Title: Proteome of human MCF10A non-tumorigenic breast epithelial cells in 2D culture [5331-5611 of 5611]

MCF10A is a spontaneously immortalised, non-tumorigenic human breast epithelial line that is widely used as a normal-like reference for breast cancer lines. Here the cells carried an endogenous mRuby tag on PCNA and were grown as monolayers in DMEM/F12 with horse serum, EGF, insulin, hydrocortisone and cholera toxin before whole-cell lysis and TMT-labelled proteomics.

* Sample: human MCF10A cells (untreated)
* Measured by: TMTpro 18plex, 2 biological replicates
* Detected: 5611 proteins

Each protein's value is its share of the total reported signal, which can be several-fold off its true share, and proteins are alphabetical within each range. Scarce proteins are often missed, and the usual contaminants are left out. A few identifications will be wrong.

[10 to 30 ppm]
* ABCC11 (ATP-binding cassette sub-family C member 11)
* ACBD7 (Acyl-CoA-binding domain-containing protein 7)
* AMOTL2 (Angiomotin-like protein 2)
* ANKLE2 (Ankyrin repeat and LEM domain-containing protein 2)
* ANKRD22 (Ankyrin repeat domain-containing protein 22)
* ANTXR2 (Anthrax toxin receptor 2)
* AP1S2 (AP-1 complex subunit sigma-2)
* APOBEC3B (DNA dC->dU-editing enzyme APOBEC-3B)
* ARHGEF26 (Rho guanine nucleotide exchange factor 26)
* ASF1A (Histone chaperone ASF1A)
* ATP11A (Phospholipid-transporting ATPase IH)
* ATP13A3 (Polyamine-transporting ATPase 13A3)
* ATP2B3 (Plasma membrane calcium-transporting ATPase 3)
* ATP6V0A2 (V-type proton ATPase 116 kDa subunit a 2)
* ATXN7L3B (Ataxin-7-like protein 3B)
* BPGM (Bisphosphoglycerate mutase)
* BRAF (Serine/threonine-protein kinase B-raf)
* BRI3BP (BRI3-binding protein)
* C14orf119 (Uncharacterized protein C14orf119)
* C19orf25 (UPF0449 protein C19orf25)
* C8orf33 (UPF0488 protein C8orf33)
* CARD14 (Caspase recruitment domain-containing protein 14)
* CCDC90B (Coiled-coil domain-containing protein 90B, mitochondrial)
* CDS2 (Phosphatidate cytidylyltransferase 2)
* CENPS (Centromere protein S)
* CENPU (Centromere protein U)
* CEP164 (Centrosomal protein of 164 kDa)
* CEP57 (Centrosomal protein of 57 kDa)
* CHD9 (Chromodomain-helicase-DNA-binding protein 9)
* CHTF8 (Chromosome transmission fidelity protein 8 homolog)
* CLK3 (Dual specificity protein kinase CLK3)
* CNOT6L (CCR4-NOT transcription complex subunit 6-like)
* COL8A1 (Collagen alpha-1(VIII) chain)
* COLEC12 (Collectin-12)
* COQ10B (Coenzyme Q-binding protein COQ10 homolog B, mitochondrial)
* CYB561 (Transmembrane ascorbate-dependent reductase CYB561)
* CYP1A1 (Cytochrome P450 1A1)
* DCP2 (m7GpppN-mRNA hydrolase)
* DENND2D (DENN domain-containing protein 2D)
* DMXL2 (DmX-like protein 2)
* DNMT3B (DNA (cytosine-5)-methyltransferase 3B)
* DOCK6 (Dedicator of cytokinesis protein 6)
* DOHH (Deoxyhypusine hydroxylase)
* DPM3 (Dolichol-phosphate mannosyltransferase subunit 3)
* DPYSL3 (Dihydropyrimidinase-related protein 3)
* EHD3 (EH domain-containing protein 3)
* EMD (Emerin)
* EML3 (Echinoderm microtubule-associated protein-like 3)
* ERO1B (ERO1-like protein beta)
* ESRP2 (Epithelial splicing regulatory protein 2)
* ETS1 (Protein C-ets-1)
* EXPH5 (Exophilin-5)
* FAM234A (Protein FAM234A)
* FAM241B (Protein FAM241B)
* FAM3A (Protein FAM3A)
* FANCG (Fanconi anemia group G protein)
* FAT3 (Protocadherin Fat 3)
* FBXO6 (F-box only protein 6)
* FBXW11 (F-box/WD repeat-containing protein 11)
* FBXW2 (F-box/WD repeat-containing protein 2)
* FHIP1B (FHF complex subunit HOOK-interacting protein 1B)
* FHIP2B (FHF complex subunit HOOK-interacting protein 2B)
* FN3K (Fructosamine-3-kinase)
* FRK (Tyrosine-protein kinase FRK)
* GALM (Galactose mutarotase)
* GCAT (2-amino-3-ketobutyrate coenzyme A ligase, mitochondrial)
* GMEB2 (Glucocorticoid modulatory element-binding protein 2)
* GOLT1B (Vesicle transport protein GOT1B)
* GPBP1L1 (Vasculin-like protein 1)
* GSDMD (Gasdermin-D)
* GSTM4 (Glutathione S-transferase Mu 4)
* HGD (Homogentisate 1,2-dioxygenase)
* HLA-C (HLA class I histocompatibility antigen, C alpha chain)
* HMG20A (High mobility group protein 20A)
* HOMER1 (Homer protein homolog 1)
* HSPA2 (Heat shock-related 70 kDa protein 2)
* IFIT3 (Interferon-induced protein with tetratricopeptide repeats 3)
* IFRD2 (Interferon-related developmental regulator 2)
* IQSEC1 (IQ motif and SEC7 domain-containing protein 1)
* IRX5 (Iroquois-class homeodomain protein IRX-5)
* IVNS1ABP (Influenza virus NS1A-binding protein)
* KAT7 (Histone acetyltransferase KAT7)
* KHDRBS3 (KH domain-containing, RNA-binding, signal transduction-associated protein 3)
* KLC3 (Kinesin light chain 3)
* LAMTOR3 (Ragulator complex protein LAMTOR3)
* LARP1B (La-related protein 1B)
* LPIN2 (Phosphatidate phosphatase LPIN2)
* LSM1 (U6 snRNA-associated Sm-like protein LSm1)
* MAF1 (Repressor of RNA polymerase III transcription MAF1 homolog)
* MAGEC2 (Melanoma-associated antigen C2)
* MAGED1 (Melanoma-associated antigen D1)
* MAP3K11 (Mitogen-activated protein kinase kinase kinase 11)
* MAP4K2 (Mitogen-activated protein kinase kinase kinase kinase 2)
* MAPK12 (Mitogen-activated protein kinase 12)
* MAPK8IP3 (C-Jun-amino-terminal kinase-interacting protein 3)
* MAPRE2 (Microtubule-associated protein RP/EB family member 2)
* MAPT (Microtubule-associated protein tau)
* MB (Myoglobin)
* MDP1 (Magnesium-dependent phosphatase 1)
* MFSD6 (Major facilitator superfamily domain-containing protein 6)
* MIEN1 (Migration and invasion enhancer 1)
* MPPE1 (Metallophosphoesterase 1)
* MRPS10 (Small ribosomal subunit protein uS10m)
* MT-CYB (Cytochrome b)
* MTA3 (Metastasis-associated protein MTA3)
* MTHFS (5-formyltetrahydrofolate cyclo-ligase)
* NDOR1 (NADPH-dependent diflavin oxidoreductase 1)
* NFKBIE (NF-kappa-B inhibitor epsilon)
* NFYC (Nuclear transcription factor Y subunit gamma)
* NR2C2AP (Nuclear receptor 2C2-associated protein)
* NR2F2 (COUP transcription factor 2)
* NUDT9 (ADP-ribose pyrophosphatase, mitochondrial)
* OCLN (Occludin)
* OGDHL (2-oxoglutarate dehydrogenase-like, mitochondrial)
* OSBPL11 (Oxysterol-binding protein-related protein 11)
* OVCA2 (Esterase OVCA2)
* PACS2 (Phosphofurin acidic cluster sorting protein 2)
* PACSIN1 (Protein kinase C and casein kinase substrate in neurons protein 1)
* PCBD1 (Pterin-4-alpha-carbinolamine dehydratase)
* PEX11A (Peroxisomal membrane protein 11A)
* PEX19 (Peroxisomal biogenesis factor 19)
* PHC3 (Polyhomeotic-like protein 3)
* PIGU (GPI-anchor transamidase component PIGU)
* PIK3CD (Phosphatidylinositol 4,5-bisphosphate 3-kinase catalytic subunit delta isoform)
* PIP4P1 (Type 1 phosphatidylinositol 4,5-bisphosphate 4-phosphatase)
* PKIA (cAMP-dependent protein kinase inhibitor alpha)
* PLD2 (Phospholipase D2)
* PLGRKT (Plasminogen receptor (KT))
* PLK1 (Serine/threonine-protein kinase PLK1)
* POLE4 (DNA polymerase epsilon subunit 4)
* PRKAR1B (cAMP-dependent protein kinase type I-beta regulatory subunit)
* PRPF39 (Pre-mRNA-processing factor 39)
* PTP4A2 (Protein tyrosine phosphatase type IVA 2)
* RAB11FIP5 (Rab11 family-interacting protein 5)
* RAB12 (Ras-related protein Rab-12)
* RAB2B (Ras-related protein Rab-2B)
* RABEPK (Rab9 effector protein with kelch motifs)
* RANBP10 (Ran-binding protein 10)
* RAP1GAP (Rap1 GTPase-activating protein 1)
* RECQL5 (ATP-dependent DNA helicase Q5)
* REPS2 (RalBP1-associated Eps domain-containing protein 2)
* RMND5B (E3 ubiquitin-protein transferase RMND5B)
* RNF2 (E3 ubiquitin-protein ligase RING2)
* RP9 (Retinitis pigmentosa 9 protein)
* RPS6KB2 (Ribosomal protein S6 kinase beta-2)
* RRAS (Ras-related protein R-Ras)
* RSBN1 (Lysine-specific demethylase 9)
* RTTN (Rotatin)
* RWDD1 (RWD domain-containing protein 1)
* SCAF8 (SR-related and CTD-associated factor 8)
* SCAMP1 (Secretory carrier-associated membrane protein 1)
* SCAMP2 (Secretory carrier-associated membrane protein 2)
* SCAPER (S phase cyclin A-associated protein in the endoplasmic reticulum)
* SGF29 (SAGA-associated factor 29)
* SH3BP5L (SH3 domain-binding protein 5-like)
* SHKBP1 (SH3KBP1-binding protein 1)
* SKA3 (Spindle and kinetochore-associated protein 3)
* SLC12A6 (Solute carrier family 12 member 6)
* SLC25A35 (Solute carrier family 25 member 35)
* SLC2A6 (Solute carrier family 2, facilitated glucose transporter member 6)
* SLC30A9 (Proton-coupled zinc antiporter SLC30A9, mitochondrial)
* SLC35A2 (UDP-galactose translocator)
* SLC39A7 (Zinc transporter SLC39A7)
* SLC44A1 (Choline transporter-like protein 1)
* SMPD1 (Sphingomyelin phosphodiesterase)
* SMPDL3B (Acid sphingomyelinase-like phosphodiesterase 3b)
* SNAP29 (Synaptosomal-associated protein 29)
* SNRPB2 (U2 small nuclear ribonucleoprotein B'')
* SPRY4 (Protein sprouty homolog 4)
* SRCAP (Helicase SRCAP)
* STARD3 (StAR-related lipid transfer protein 3)
* STIM2 (Stromal interaction molecule 2)
* STK36 (Serine/threonine-protein kinase 36)
* STRN4 (Striatin-4)
* STX6 (Syntaxin-6)
* SUMF1 (Formylglycine-generating enzyme)
* SUMO3 (Small ubiquitin-related modifier 3)
* SUMO4 (Small ubiquitin-related modifier 4)
* TAF9B (Transcription initiation factor TFIID subunit 9B)
* TAMM41 (Phosphatidate cytidylyltransferase, mitochondrial)
* TCEA3 (Transcription elongation factor A protein 3)
* TEAD3 (Transcriptional enhancer factor TEF-5)
* TIMM21 (Mitochondrial import inner membrane translocase subunit Tim21)
* TLE1 (Transducin-like enhancer protein 1)
* TMEM132A (Transmembrane protein 132A)
* TMEM208 (Transmembrane protein 208)
* TMEM230 (Transmembrane protein 230)
* TMSB10 (Thymosin beta-10)
* TONSL (Tonsoku-like protein)
* TOR3A (Torsin-3A)
* TRIM4 (E3 ubiquitin-protein ligase TRIM4)
* TRMT61A (tRNA (adenine(58)-N(1))-methyltransferase catalytic subunit TRMT61A)
* TSEN15 (tRNA-splicing endonuclease subunit Sen15)
* TSTD1 (Thiosulfate:glutathione sulfurtransferase)
* TTC7A (Tetratricopeptide repeat protein 7A)
* TTN (Titin)
* TUBAL3 (Tubulin alpha chain-like 3)
* UBE2D2 (Ubiquitin-conjugating enzyme E2 D2)
* UBE2E2 (Ubiquitin-conjugating enzyme E2 E2)
* UBE2L6 (Ubiquitin/ISG15-conjugating enzyme E2 L6)
* UBE2V1 (Ubiquitin-conjugating enzyme E2 variant 1)
* USP11 (Ubiquitin carboxyl-terminal hydrolase 11)
* VAMP2 (Vesicle-associated membrane protein 2)
* YIPF4 (Protein YIPF4)
* ZBTB11 (Zinc finger and BTB domain-containing protein 11)
* ZFAND1 (AN1-type zinc finger protein 1)
* ZFYVE19 (Abscission/NoCut checkpoint regulator)
* ZMIZ1 (Zinc finger MIZ domain-containing protein 1)
* ZMIZ2 (Zinc finger MIZ domain-containing protein 2)
* ZNF281 (Zinc finger protein 281)
* ZNF532 (Zinc finger protein 532)

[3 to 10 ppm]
* ABHD13 (Protein ABHD13)
* ADCY6 (Adenylate cyclase type 6)
* AKR1C1 (Aldo-keto reductase family 1 member C1)
* ALDH1L1 (Cytosolic 10-formyltetrahydrofolate dehydrogenase)
* ATF2 (Cyclic AMP-dependent transcription factor ATF-2)
* ATP6V0A4 (V-type proton ATPase 116 kDa subunit a 4)
* C12orf57 (Protein C10)
* CCDC9B (Coiled-coil domain-containing protein 9B)
* CDK11A (Cyclin-dependent kinase 11A)
* CDKL1 (Cyclin-dependent kinase-like 1)
* CENPX (Centromere protein X)
* CEP41 (Centrosomal protein of 41 kDa)
* CSNK1D (Casein kinase I isoform delta)
* CTAGE8 (cTAGE family member 8)
* DHRS11 (Dehydrogenase/reductase SDR family member 11)
* DMD (Dystrophin)
* DNMT3A (DNA (cytosine-5)-methyltransferase 3A)
* DYSF (Dysferlin)
* ELMO1 (Engulfment and cell motility protein 1)
* EPHB4 (Ephrin type-B receptor 4)
* FBLL1 (RNA 2'-O-methyltransferase FBLL1)
* FBXL2 (F-box/LRR-repeat protein 2)
* GLS2 (Glutaminase liver isoform, mitochondrial)
* GNAI3 (Guanine nucleotide-binding protein G(i) subunit alpha-3)
* GNB4 (Guanine nucleotide-binding protein subunit beta-4)
* H3-4 (Histone H3.1t)
* HAUS8 (HAUS augmin-like complex subunit 8)
* HERPUD1 (Homocysteine-responsive endoplasmic reticulum-resident ubiquitin-like domain member 1 protein)
* IRX2 (Iroquois-class homeodomain protein IRX-2)
* KAT8 (Histone acetyltransferase KAT8)
* KATNAL1 (Katanin p60 ATPase-containing subunit A-like 1)
* KIF13A (Kinesin-like protein KIF13A)
* KLC4 (Kinesin light chain 4)
* MAGEB2 (Melanoma-associated antigen B2)
* MMP24OS (Protein MMP24OS)
* MPP2 (MAGUK p55 subfamily member 2)
* MRPL10 (Large ribosomal subunit protein uL10m)
* MSI1 (RNA-binding protein Musashi homolog 1)
* NCK2 (Cytoplasmic protein NCK2)
* NDEL1 (Nuclear distribution protein nudE-like 1)
* NUMB (Protein numb homolog)
* NUMBL (Numb-like protein)
* OSBP2 (Oxysterol-binding protein 2)
* PGK2 (Phosphoglycerate kinase 2)
* PPFIA3 (Liprin-alpha-3)
* PRKCZ (Protein kinase C zeta type)
* RAB3D (Ras-related protein Rab-3D)
* RAPGEF2 (Rap guanine nucleotide exchange factor 2)
* RASA2 (Ras GTPase-activating protein 2)
* RBMS1 (RNA-binding motif, single-stranded-interacting protein 1)
* RING1 (E3 ubiquitin-protein ligase RING1)
* RPL36A (Large ribosomal subunit protein eL42)
* RTN1 (Reticulon-1)
* SLC11A2 (Natural resistance-associated macrophage protein 2)
* SLC37A4 (Glucose-6-phosphate exchanger SLC37A4)
* SNRPD1 (Small nuclear ribonucleoprotein Sm D1)
* STX10 (Syntaxin-10)
* TBC1D30 (TBC1 domain family member 30)
* TFAP2D (Transcription factor AP-2-delta)
* TLE3 (Transducin-like enhancer protein 3)
* TOP1MT (DNA topoisomerase I, mitochondrial)
* TSC22D1 (TSC22 domain family protein 1)
* TSC22D2 (TSC22 domain family protein 2)
* TUBB1 (Tubulin beta-1 chain)
* TUBB8 (Tubulin beta-8 chain)
* VAMP3 (Vesicle-associated membrane protein 3)
* YY2 (Transcription factor YY2)
* ZNF330 (Zinc finger protein 330)

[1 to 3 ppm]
* CTAGE1 (cTAGE family member 2)
* RAB11A (Ras-related protein Rab-11A)